## clsB (Cardiolipin synthase B), Escherichia coli [P0AA84]

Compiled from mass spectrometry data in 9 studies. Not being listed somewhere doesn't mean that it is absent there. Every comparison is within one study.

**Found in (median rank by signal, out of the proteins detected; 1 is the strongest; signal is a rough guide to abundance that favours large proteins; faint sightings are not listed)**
  cultured cells	no. 1500 of 2500 (5 studies, 1100 to 1600)
  biofilm	no. 1500 of 2500 (1 study)
  biofilm (Proteus mirabilis with Escherichia coli)	no. 3700 of 5300 (1 study)

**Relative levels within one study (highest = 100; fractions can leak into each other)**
  fractions of cultured cells: membrane vesicles, gradient fraction 4 100, membrane vesicles, gradient fraction 3 90, membrane vesicles, gradient fraction 5 80, membrane vesicles, gradient fraction 11 69, down to membrane vesicles, gradient fraction 8 36

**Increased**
  fur deletion vs wild type, anaerobic growth — uropathogenic Escherichia coli CFT073 cells grown in MOPS glucose minimal medium — 2-fold (n=3)

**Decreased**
  editing-deficient IleRS vs wild-type IleRS, both with clpB deletion and valine added — Escherichia coli K-12 cells — 2.2-fold (n=4)
  valine added vs no addition, editing-deficient IleRS with clpB deletion — Escherichia coli K-12 cells — 1.6-fold (n=4)
  norvaline added vs no addition, editing-deficient IleRS with clpB deletion — Escherichia coli K-12 cells — 1.6-fold (n=4)
  norvaline added vs no addition, editing-deficient IleRS — Escherichia coli K-12 cells — 2-fold (n=4)
  hfq deletion vs wild type — Escherichia coli K-12 MG1655 cells grown in Gutnick minimal medium and nitrogen-starved for 24 h — 2-fold (n=3)